## Homozygous R349P desmin knock-in versus wild-type mouse type IIa muscle fibers

Type IIa (fast oxidative) fibers were laser-microdissected from immunostained soleus and tibialis anterior sections of mice homozygous for the R349P desmin knock-in and of wild-type littermates. The mouse R349P mutation mirrors human R350P, a frequent cause of desmin-related myofibrillar myopathy. Desmin is the intermediate filament of muscle that connects Z-discs with the sarcolemma, nuclei and mitochondria.

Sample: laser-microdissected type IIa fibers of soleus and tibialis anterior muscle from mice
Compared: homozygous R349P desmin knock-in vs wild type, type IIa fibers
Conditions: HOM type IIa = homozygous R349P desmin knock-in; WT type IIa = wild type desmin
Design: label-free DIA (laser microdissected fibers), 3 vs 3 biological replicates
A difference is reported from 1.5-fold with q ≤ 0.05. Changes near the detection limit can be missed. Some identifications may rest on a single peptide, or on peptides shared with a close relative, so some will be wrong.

Of 388 proteins tested, 47 were higher and 39 lower in “HOM type IIa” than in “WT type IIa”.

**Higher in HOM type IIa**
Cox6b1 [P56391]  6.7×, 2/2 agree
Bgn [P28653]  5.9×, 3/3 agree
Aldh3a2 [P47740]  5.7×, 3/3 agree
Myl6b [Q8CI43]  5.1×, 3/3 agree
Mcam [Q8R2Y2]  5×, 3/3 agree
Mvp [Q9EQK5]  4.2×, 3/3 agree
Sgca [P82350]  4.1×, 3/3 agree
Arl6ip5 [Q8R5J9]  3.9×, 3/3 agree
Rps7 [P62082]  3.7×, 3/3 agree
Col1a1 [P11087]  3.6×, 3/3 agree
Aspn [Q99MQ4]  3.6×, 3/3 agree
Lmna [P48678]  3.4×, 3/3 agree
A2AL76, Aspartyl/asparaginyl beta-hydroxylase  3.3×, 3/3 agree
Myom1 [Z4YJF5]  3.2×, 3/3 agree
Tnni1 [Q9WUZ5]  3.1×, 3/3 agree
Xirp1 [O70373]  3.1×, 3/3 agree
Col4a2 [P08122]  3×, 3/3 agree
Prelp [Q9JK53]  2.9×, 3/3 agree
Myh7 [Q91Z83]  2.9×, 3/3 agree
H2bc7/H2bc14/H2bc3/… [P10853]  2.9×, 3/3 agree
Lmod2 [Q3UHZ5]  2.9×, 3/3 agree
Col6a2 [Q02788]  2.9×, 3/3 agree
Myom2 [Q14BI5]  2.9×, 3/3 agree
Mfap2 [P55002]  2.8×, 3/3 agree
Tubb4b [P68372]  2.8×, 3/3 agree
Rplp1 [P47955]  2.8×, 3/3 agree
Fbln5 [Q9WVH9]  2.6×, 3/3 agree
Itgb1 [P09055]  2.5×, 3/3 agree
Pbxip1 [Q3TVI8]  2.5×, 3/3 agree
Slc25a5 [P51881]  2.5×, 3/3 agree
Dcn [P28654]  2.4×, 3/3 agree
Sgcb [P82349]  2.4×, 3/3 agree
H4c1 [P62806]  2.3×, 3/3 agree
Klhl40 [Q9D783]  2.3×, 3/3 agree
Dysf [Q9ESD7]  2.2×, 3/3 agree
Rpl31 [P62900]  2.2×, 3/3 agree
Rpn1 [Q91YQ5]  2.2×, 3/3 agree
Fbn1 [Q61554]  2.2×, 3/3 agree
Myl2 [P51667]  2.1×, 3/3 agree
Slc25a12 [Q8BH59]  2×, 3/3 agree
Tuba4a [P68368]  2×, 3/3 agree
Lamb2 [Q61292]  2×, 3/3 agree
Myoz1 [Q9JK37]  1.8×, 3/3 agree
Klhl41 [A2AUC9]  1.8×, 3/3 agree
Flnc [Q8VHX6]  1.7×, 3/3 agree
P01674, Ig kappa chain V-III region PC 2154  1.7×, 3/3 agree
Nid1 [P10493]  1.6×, 3/3 agree

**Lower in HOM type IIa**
Des [P31001]  12×, 3/3 agree
Mybpc2 [Q5XKE0]  8.5×, 3/3 agree
Mtnd4 [P03911]  7.5×, 3/3 agree
Ckap4 [Q8BMK4]  4.8×, 2/2 agree
Casq1 [O09165]  4.5×, 3/3 agree
Mtnd1 [P03888]  4.4×, 3/3 agree
Hdac4 [Q6NZM9]  4.3×, 3/3 agree
Lamb1 [P02469]  4.1×, 2/2 agree
Agpat3 [Q9D517]  4.1×, 3/3 agree
A0A1W2P7G5, Coenzyme Q10A  4.1×, 2/2 agree
Acadm [P45952]  3.4×, 2/2 agree
Acadl [P51174]  3.4×, 3/3 agree
Ckmt2 [Q6P8J7]  3.4×, 3/3 agree
Ndufs8 [Q8K3J1]  3×, 3/3 agree
Aco2 [Q99KI0]  3×, 2/2 agree
Pdhb [Q9D051]  2.9×, 3/3 agree
Lrrc57 [Q9D1G5]  2.9×, 3/3 agree
Pdha1 [P35486]  2.9×, 3/3 agree
Naca [P70670]  2.9×, 3/3 agree
Arap1 [Q4LDD4]  2.7×, 3/3 agree
Atp5mj [P56379]  2.7×, 3/3 agree
Etfdh [Q921G7]  2.7×, 3/3 agree
Suclg1 [Q9WUM5]  2.7×, 3/3 agree
Cyc1 [Q9D0M3]  2.7×, 3/3 agree
Acaa2 [Q8BWT1]  2.6×, 3/3 agree
Mylpf [F6ULR7]  2.5×, 3/3 agree
Etfa [Q99LC5]  2.4×, 3/3 agree
Cs [Q9CZU6]  2.3×, 3/3 agree
Ndufa6 [Q9CQZ5]  2.3×, 3/3 agree
Pdhx [Q8BKZ9]  2.2×, 3/3 agree
Tmem65 [Q4VAE3]  2.2×, 3/3 agree
Hspa9 [P38647]  2.2×, 3/3 agree
Nmur1 [O55040]  2.2×, 3/3 agree
Coq9 [Q8K1Z0]  2.1×, 3/3 agree
Nceh1 [Q8BLF1]  2.1×, 3/3 agree
Cox5a [P12787]  2.1×, 3/3 agree
Eci1 [P42125]  2.1×, 3/3 agree
Ndufa2 [Q9CQ75]  1.8×, 3/3 agree
Ndufv3 [Q8BK30]  1.7×, 3/3 agree

Desmin drops sharply, while collagens I, IV and VI, biglycan, asporin and prolargin rise together with Xirp1 and filamin-C, proteins tied to Z-disc damage and repair. Mitochondrial enzymes of complex I, the TCA cycle and fatty acid oxidation are lower, including mtDNA-encoded Mtnd1 and Mtnd4. Slow isoforms such as Myh7, Tnni1 and Myl2 are higher and fast Mybpc2 and Mylpf lower, so part of the difference may reflect homozygous IIa fibers becoming more like type I fibers.